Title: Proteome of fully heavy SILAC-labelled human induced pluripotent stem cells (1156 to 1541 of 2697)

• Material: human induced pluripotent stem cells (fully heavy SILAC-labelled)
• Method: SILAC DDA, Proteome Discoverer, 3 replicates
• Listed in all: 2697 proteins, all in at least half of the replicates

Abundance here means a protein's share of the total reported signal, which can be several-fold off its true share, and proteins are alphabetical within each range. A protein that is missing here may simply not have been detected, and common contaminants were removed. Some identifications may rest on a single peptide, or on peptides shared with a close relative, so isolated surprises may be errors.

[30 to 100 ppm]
gene_name	description
AATF	Protein AATF
ACP1	Low molecular weight phosphotyrosine protein phosphatase
ACTL6A	Actin-like protein 6A
ADD1	Alpha-adducin
ADD2	Beta-adducin
AFDN	Afadin
AGK	Acylglycerol kinase, mitochondrial
AGO2	Protein argonaute-2
AGPS	Alkyldihydroxyacetonephosphate synthase, peroxisomal
AIF1L	Allograft inflammatory factor 1-like
ALPL	Alkaline phosphatase, tissue-nonspecific isozyme
AP1M2	AP-1 complex subunit mu-2
AP3B1	AP-3 complex subunit beta-1
AP3D1	AP-3 complex subunit delta-1
AP3M1	AP-3 complex subunit mu-1
APEH	Acylamino-acid-releasing enzyme
APMAP	Adipocyte plasma membrane-associated protein
ARF3	ADP-ribosylation factor 3
ARF4	ADP-ribosylation factor 4
ARFGEF1	Brefeldin A-inhibited guanine nucleotide-exchange protein 1
ARGLU1	Arginine and glutamate-rich protein 1
ARHGAP1	Rho GTPase-activating protein 1
ARL8B	ADP-ribosylation factor-like protein 8B
ARPC1B	Actin-related protein 2/3 complex subunit 1B
ARPC5	Actin-related protein 2/3 complex subunit 5
ARRB1	Beta-arrestin-1
ATAD3B	ATPase family AAA domain-containing protein 3B
ATL2	Atlastin-2
ATOX1	Copper transport protein ATOX1
ATP2B1	Plasma membrane calcium-transporting ATPase 1
ATP6V1C1	V-type proton ATPase subunit C 1
BAG6	Large proline-rich protein BAG6
BAZ1B	Tyrosine-protein kinase BAZ1B
BCAT1	Branched-chain-amino-acid aminotransferase, cytosolic
BDH2	Dehydrogenase/reductase SDR family member 6
BLVRA	Biliverdin reductase A
BMS1	Ribosome biogenesis protein BMS1 homolog
BOLA2	BolA-like protein 2
BOP1	Ribosome biogenesis protein BOP1
BPTF	Nucleosome-remodeling factor subunit BPTF
BRWD3	Bromodomain and WD repeat-containing protein 3
C11orf98	Uncharacterized protein C11orf98
CALB1	Calbindin
CAPNS1	Calpain small subunit 1
CDC123	Translation initiation factor eIF2 assembly protein
CDC23	Cell division cycle protein 23 homolog
CDC5L	Cell division cycle 5-like protein
CDC73	Parafibromin
CDK7	Cyclin-dependent kinase 7
CFAP298	Cilia- and flagella-associated protein 298
CGN	Cingulin
CHD4	Chromodomain-helicase-DNA-binding protein 4
CHEK1	Serine/threonine-protein kinase Chk1
CHMP1A	Charged multivesicular body protein 1a
CHMP2B	Charged multivesicular body protein 2b
CHMP4B	Charged multivesicular body protein 4b
CHTOP	Chromatin target of PRMT1 protein
CIP2A	Protein CIP2A
CIRBP	Cold-inducible RNA-binding protein
CISD1	CDGSH iron-sulfur domain-containing protein 1
CISD2	CDGSH iron-sulfur domain-containing protein 2
CLTB	Clathrin light chain B
CLUH	Clustered mitochondria protein homolog
COPG2	Coatomer subunit gamma-2
COPS5	COP9 signalosome complex subunit 5
COPS7B	COP9 signalosome complex subunit 7b
COX6C	Cytochrome c oxidase subunit 6C
COX7A2	Cytochrome c oxidase subunit 7A2, mitochondrial
COX7A2L	Cytochrome c oxidase subunit 7A2-like, mitochondrial
CPNE1	Copine-1
CPSF2	Cleavage and polyadenylation specificity factor subunit 2
CPSF7	Cleavage and polyadenylation specificity factor subunit 7
CRYZ	Quinone oxidoreductase
CSNK2A1	Casein kinase II subunit alpha
CSTF3	Cleavage stimulation factor subunit 3
CTSB	Cathepsin B
CUL3	Cullin-3
CWC15	Spliceosome-associated protein CWC15 homolog
CXADR	Coxsackievirus and adenovirus receptor
CYB5A	Cytochrome b5
CYB5B	Cytochrome b5 type B
DBNL	Drebrin-like protein
DCTN1	Dynactin subunit 1
DCUN1D1	DCN1-like protein 1
DDAH1	N(G),N(G)-dimethylarginine dimethylaminohydrolase 1
DDOST	Dolichyl-diphosphooligosaccharide--protein glycosyltransferase 48 kDa subunit
DDX50	ATP-dependent RNA helicase DDX50
DHFR	Dihydrofolate reductase
DHX36	ATP-dependent DNA/RNA helicase DHX36
DHX38	Pre-mRNA-splicing factor ATP-dependent RNA helicase PRP16
DIAPH1	Protein diaphanous homolog 1
DLGAP5	Disks large-associated protein 5
DNAJB11	DnaJ homolog subfamily B member 11
DNAJC19	Mitochondrial import inner membrane translocase subunit TIM14
DNAJC2	DnaJ homolog subfamily C member 2
DNAJC3	DnaJ homolog subfamily C member 3
DNAJC9	DnaJ homolog subfamily C member 9
DPF2	Zinc finger protein ubi-d4
DRG2	Developmentally-regulated GTP-binding protein 2
DSG2	Desmoglein-2
DYNC1LI1	Cytoplasmic dynein 1 light intermediate chain 1
DYNLRB1	Dynein light chain roadblock-type 1
ECI1	Enoyl-CoA delta isomerase 1, mitochondrial
EEF1A2	Elongation factor 1-alpha 2
EEF1E1	Eukaryotic translation elongation factor 1 epsilon-1
EHD1	EH domain-containing protein 1
EHD4	EH domain-containing protein 4
EIF1AX	Eukaryotic translation initiation factor 1A, X-chromosomal
EIF2B1	Translation initiation factor eIF2B subunit alpha
EIF3K	Eukaryotic translation initiation factor 3 subunit K
ELAC2	Zinc phosphodiesterase ELAC protein 2
EMD	Emerin
EMG1	Ribosomal RNA small subunit methyltransferase NEP1
ENO2	Gamma-enolase
ENOPH1	Enolase-phosphatase E1
ERLIN1	Erlin-1
EXOSC2	Exosome complex component RRP4
FAM136A	Protein FAM136A
FAM98A	Protein FAM98A
FIP1L1	Pre-mRNA 3'-end-processing factor FIP1
FKBP10	Peptidyl-prolyl cis-trans isomerase FKBP10
FKBP8	Peptidyl-prolyl cis-trans isomerase FKBP8
FLII	Protein flightless-1 homolog
GALNT2	Polypeptide N-acetylgalactosaminyltransferase 2
GAR1	H/ACA ribonucleoprotein complex subunit 1
GATAD2A	Transcriptional repressor p66-alpha
GET3	ATPase GET3
GFM1	Elongation factor G, mitochondrial
GFPT1	Glutamine--fructose-6-phosphate aminotransferase [isomerizing] 1
GIGYF2	GRB10-interacting GYF protein 2
GNL2	Nucleolar GTP-binding protein 2
GNPNAT1	Glucosamine 6-phosphate N-acetyltransferase
GOLM1	Golgi membrane protein 1
GPS1	COP9 signalosome complex subunit 1
GPX1	Glutathione peroxidase 1
GRSF1	G-rich sequence factor 1
GSN	Gelsolin
GTF2E2	Transcription initiation factor IIE subunit beta
GTF2F1	General transcription factor IIF subunit 1
GTF3C5	General transcription factor 3C polypeptide 5
H1-3	Histone H1.3
HADH	Hydroxyacyl-coenzyme A dehydrogenase, mitochondrial
HARS1	Histidine--tRNA ligase, cytoplasmic
HDAC1	Histone deacetylase 1
HDHD5	Haloacid dehalogenase-like hydrolase domain-containing 5
HEBP2	Heme-binding protein 2
HGS	Hepatocyte growth factor-regulated tyrosine kinase substrate
HNRNPH2	Heterogeneous nuclear ribonucleoprotein H2
HSD17B10	3-hydroxyacyl-CoA dehydrogenase type-2
HTATSF1	17S U2 SnRNP complex component HTATSF1
IDH3A	Isocitrate dehydrogenase [NAD] subunit alpha, mitochondrial
IMPA1	Inositol monophosphatase 1
ITGA6	Integrin alpha-6
ITPA	Inosine triphosphate pyrophosphatase
IVD	Isovaleryl-CoA dehydrogenase, mitochondrial
IWS1	Protein IWS1 homolog
KIF11	Kinesin-like protein KIF11
KIF2C	Kinesin-like protein KIF2C
KPNA4	Importin subunit alpha-3
KPNA6	Importin subunit alpha-7
KRAS	GTPase KRas
LAMP1	Lysosome-associated membrane glycoprotein 1
LARS2	Leucine--tRNA ligase, mitochondrial
LIG1	DNA ligase 1
LIG3	DNA ligase 3
LIMA1	LIM domain and actin-binding protein 1
LIPA	Lysosomal acid lipase/cholesteryl ester hydrolase
LMAN1	Protein ERGIC-53
LPP	Lipoma-preferred partner
LRPAP1	Alpha-2-macroglobulin receptor-associated protein
LSM14B	Protein LSM14 homolog B
LSM6	U6 snRNA-associated Sm-like protein LSm6
LSM7	U6 snRNA-associated Sm-like protein LSm7
LUZP1	Leucine zipper protein 1
LYPLA2	Acyl-protein thioesterase 2
MAP2K1	Dual specificity mitogen-activated protein kinase kinase 1
MAP7	Ensconsin
MAPK1	Mitogen-activated protein kinase 1
MAT2B	Methionine adenosyltransferase 2 subunit beta
MATN3	Matrilin-3
MFAP1	Microfibrillar-associated protein 1
MPHOSPH10	U3 small nucleolar ribonucleoprotein protein MPP10
MRE11	Double-strand break repair protein MRE11
MRPL1	Large ribosomal subunit protein uL1m
MRPL39	Large ribosomal subunit protein mL39
MRPL44	Large ribosomal subunit protein mL44
MRPS22	Small ribosomal subunit protein mS22
MRPS23	Small ribosomal subunit protein mS23
MRPS31	Small ribosomal subunit protein mS31
MRPS7	Small ribosomal subunit protein uS7m
MRPS9	Small ribosomal subunit protein uS9m
MRRF	Ribosome-recycling factor, mitochondrial
MTA1	Metastasis-associated protein MTA1
MTA2	Metastasis-associated protein MTA2
MYCBP	c-Myc-binding protein
MYDGF	Myeloid-derived growth factor
MYO1B	Unconventional myosin-Ib
MYO1C	Unconventional myosin-Ic
NCAPH	Condensin complex subunit 2
NDUFA3	NADH dehydrogenase [ubiquinone] 1 alpha subcomplex subunit 3
NDUFA5	NADH dehydrogenase [ubiquinone] 1 alpha subcomplex subunit 5
NDUFA7	NADH dehydrogenase [ubiquinone] 1 alpha subcomplex subunit 7
NDUFA8	NADH dehydrogenase [ubiquinone] 1 alpha subcomplex subunit 8
NDUFB1	NADH dehydrogenase [ubiquinone] 1 beta subcomplex subunit 1
NDUFB10	NADH dehydrogenase [ubiquinone] 1 beta subcomplex subunit 10
NDUFS3	NADH dehydrogenase [ubiquinone] iron-sulfur protein 3, mitochondrial
NOL11	Nucleolar protein 11
NOP16	Nucleolar protein 16
NPM3	Nucleoplasmin-3
NSF	Vesicle-fusing ATPase
NT5DC1	5'-nucleotidase domain-containing protein 1
NTMT1	N-terminal Xaa-Pro-Lys N-methyltransferase 1
NUDCD1	NudC domain-containing protein 1
NUP205	Nuclear pore complex protein Nup205
NUP37	Nucleoporin Nup37
NUP58	Nucleoporin p58/p45
NUP62	Nuclear pore glycoprotein p62
OCIAD2	OCIA domain-containing protein 2
OCLN	Occludin
OSBP	Oxysterol-binding protein 1
OXSR1	Serine/threonine-protein kinase OSR1
PACSIN3	Protein kinase C and casein kinase substrate in neurons protein 3
PALS2	Protein PALS2
PAPSS1	Bifunctional 3'-phosphoadenosine 5'-phosphosulfate synthase 1
PBDC1	Protein PBDC1
PCMT1	Protein-L-isoaspartate(D-aspartate) O-methyltransferase
PDLIM7	PDZ and LIM domain protein 7
PEPD	Xaa-Pro dipeptidase
PFKL	ATP-dependent 6-phosphofructokinase, liver type
PGAM5	Serine/threonine-protein phosphatase PGAM5, mitochondrial
PGK2	Phosphoglycerate kinase 2
PGM3	Phosphoacetylglucosamine mutase
PITPNB	Phosphatidylinositol transfer protein beta isoform
PITRM1	Presequence protease, mitochondrial
PLCB3	1-phosphatidylinositol 4,5-bisphosphate phosphodiesterase beta-3
PLK1	Serine/threonine-protein kinase PLK1
PLOD1	Procollagen-lysine,2-oxoglutarate 5-dioxygenase 1
PLRG1	Pleiotropic regulator 1
PMS1	PMS1 protein homolog 1
POLD3	DNA polymerase delta subunit 3
POLDIP3	Polymerase delta-interacting protein 3
POLR2G	DNA-directed RNA polymerase II subunit RPB7
POU5F1	POU domain, class 5, transcription factor 1
PPIH	Peptidyl-prolyl cis-trans isomerase H
PPIL1	Peptidyl-prolyl cis-trans isomerase-like 1
PPM1B	Protein phosphatase 1B
PPP1CC	Serine/threonine-protein phosphatase PP1-gamma catalytic subunit
PPP2CA	Serine/threonine-protein phosphatase 2A catalytic subunit alpha isoform
PPP2R1B	Serine/threonine-protein phosphatase 2A 65 kDa regulatory subunit A beta isoform
PPP2R5D	Serine/threonine-protein phosphatase 2A 56 kDa regulatory subunit delta isoform
PPP4R3A	Serine/threonine-protein phosphatase 4 regulatory subunit 3A
PPP4R3B	Serine/threonine-protein phosphatase 4 regulatory subunit 3B
PRDX4	Peroxiredoxin-4
PRPF3	U4/U6 small nuclear ribonucleoprotein Prp3
PRPF4	U4/U6 small nuclear ribonucleoprotein Prp4
PRRC2A	Protein PRRC2A
PSMD14	26S proteasome non-ATPase regulatory subunit 14
PSMD2	26S proteasome non-ATPase regulatory subunit 2
PSMD5	26S proteasome non-ATPase regulatory subunit 5
PTBP2	Polypyrimidine tract-binding protein 2
PTPN12	Tyrosine-protein phosphatase non-receptor type 12
PUM1	Pumilio homolog 1
PWP2	Periodic tryptophan protein 2 homolog
PYGB	Glycogen phosphorylase, brain form
RAD50	DNA repair protein RAD50
RBM12	RNA-binding protein 12
RBM26	RNA-binding protein 26
RBM28	RNA-binding protein 28
RBM8A	RNA-binding protein 8A
RBPMS	RNA-binding protein with multiple splicing
RBPMS2	RNA-binding protein with multiple splicing 2
RCN2	Reticulocalbin-2
REEP5	Receptor expression-enhancing protein 5
RFC1	Replication factor C subunit 1
RFC3	Replication factor C subunit 3
RFC5	Replication factor C subunit 5
RNF20	E3 ubiquitin-protein ligase BRE1A
RNH1	Ribonuclease inhibitor
RPAP3	RNA polymerase II-associated protein 3
RPL39	Large ribosomal subunit protein eL39
RPL3L	Ribosomal protein uL3-like
RPS28	Small ribosomal subunit protein eS28
RPS4Y1	Small ribosomal subunit protein eS4, Y isoform 1
RRAS2	Ras-related protein R-Ras2
RRP7A	Ribosomal RNA-processing protein 7 homolog A
RTF1	RNA polymerase-associated protein RTF1 homolog
RTN3	Reticulon-3
SALL2	Sal-like protein 2
SAMM50	Sorting and assembly machinery component 50 homolog
SCD	Stearoyl-CoA desaturase
SCFD1	Sec1 family domain-containing protein 1
SCO1	Protein SCO1 homolog, mitochondrial
SCYL2	SCY1-like protein 2
SEC11B	Putative signal peptidase complex catalytic subunit SEC11B
SEC13	Protein SEC13 homolog
SEC24C	Protein transport protein Sec24C
SEC61G	Protein transport protein Sec61 subunit gamma
SEPTIN6	Septin-6
SKIC8	Superkiller complex protein 8
SLC25A1	Tricarboxylate transport protein, mitochondrial
SLC38A2	Sodium-coupled neutral amino acid symporter 2
SLIRP	SRA stem-loop-interacting RNA-binding protein, mitochondrial
SLK	STE20-like serine/threonine-protein kinase
SLTM	SAFB-like transcription modulator
SMARCE1	SWI/SNF-related matrix-associated actin-dependent regulator of chromatin subfamily E member 1
SMCHD1	Structural maintenance of chromosomes flexible hinge domain-containing protein 1
SNAP23	Synaptosomal-associated protein 23
SNRNP40	U5 small nuclear ribonucleoprotein 40 kDa protein
SNRPB2	U2 small nuclear ribonucleoprotein B''
SNX5	Sorting nexin-5
SNX6	Sorting nexin-6
SON	Protein SON
SORD	Sorbitol dehydrogenase
SPARC	SPARC
SPC25	Kinetochore protein Spc25
SPOUT1	28S rRNA (uridine-N(3))-methyltransferase
SPTLC1	Serine palmitoyltransferase 1
SRPK1	SRSF protein kinase 1
SRPRA	Signal recognition particle receptor subunit alpha
SRRM1	Serine/arginine repetitive matrix protein 1
SRRM2	Serine/arginine repetitive matrix protein 2
SRSF5	Serine/arginine-rich splicing factor 5
SRSF9	Serine/arginine-rich splicing factor 9
STAT1	Signal transducer and activator of transcription 1-alpha/beta
STRBP	Spermatid perinuclear RNA-binding protein
STX6	Syntaxin-6
SULT6B1	Sulfotransferase 6B1
SUMO1	Small ubiquitin-related modifier 1
TACC3	Transforming acidic coiled-coil-containing protein 3
TATDN1	Deoxyribonuclease TATDN1
TEX10	Testis-expressed protein 10
THOC3	THO complex subunit 3
TIAL1	Nucleolysin TIAR
TIGAR	Fructose-2,6-bisphosphatase TIGAR
TIMM10	Mitochondrial import inner membrane translocase subunit Tim10
TIMM50	Mitochondrial import inner membrane translocase subunit TIM50
TK1	Thymidine kinase, cytosolic
TMED7	Transmembrane emp24 domain-containing protein 7
TMX1	Thioredoxin-related transmembrane protein 1
TOP2B	DNA topoisomerase 2-beta
TP53BP1	TP53-binding protein 1
TPM2	Tropomyosin beta chain
TPX2	Targeting protein for Xklp2
TRIM24	Transcription intermediary factor 1-alpha
TRIM33	E3 ubiquitin-protein ligase TRIM33
TSR1	Pre-rRNA-processing protein TSR1 homolog
TWF2	Twinfilin-2
TXLNA	Alpha-taxilin
TXNDC9	Thioredoxin domain-containing protein 9
TXNRD1	Thioredoxin reductase 1, cytoplasmic
U2SURP	U2 snRNP-associated SURP motif-containing protein
UBAP2	Ubiquitin-associated protein 2
UBE2D3	Ubiquitin-conjugating enzyme E2 D3
UBE2V2	Ubiquitin-conjugating enzyme E2 variant 2
UBFD1	Ubiquitin domain-containing protein UBFD1
UBTF	Nucleolar transcription factor 1
UBXN7	UBX domain-containing protein 7
UFD1	Ubiquitin recognition factor in ER-associated degradation protein 1
UFL1	E3 UFM1-protein ligase 1
UMODL1	Uromodulin-like 1
UQCRFS1P1	Putative cytochrome b-c1 complex subunit Rieske-like protein 1
USP10	Ubiquitin carboxyl-terminal hydrolase 10
USP5	Ubiquitin carboxyl-terminal hydrolase 5
USP9X	Ubiquitin carboxyl-terminal hydrolase 9X
UTP14A	U3 small nucleolar RNA-associated protein 14 homolog A
UTP20	Small subunit processome component 20 homolog
UTP3	Something about silencing protein 10
UTP4	U3 small nucleolar RNA-associated protein 4 homolog
VBP1	Prefoldin subunit 3
VPS26A	Vacuolar protein sorting-associated protein 26A
VTA1	Vacuolar protein sorting-associated protein VTA1 homolog
WBP11	WW domain-binding protein 11
WDR3	WD repeat-containing protein 3
WDR36	WD repeat-containing protein 36
WDR75	WD repeat-containing protein 75
WDR77	Methylosome protein WDR77
WDR82	WD repeat-containing protein 82
XPO5	Exportin-5
XPO7	Exportin-7
XRN2	5'-3' exoribonuclease 2
YTHDF2	YTH domain-containing family protein 2
YY1	Transcriptional repressor protein YY1
ZC3H11A	Zinc finger CCCH domain-containing protein 11A
ZC3H14	Zinc finger CCCH domain-containing protein 14
ZNF638	Zinc finger protein 638
ZRANB2	Zinc finger Ran-binding domain-containing protein 2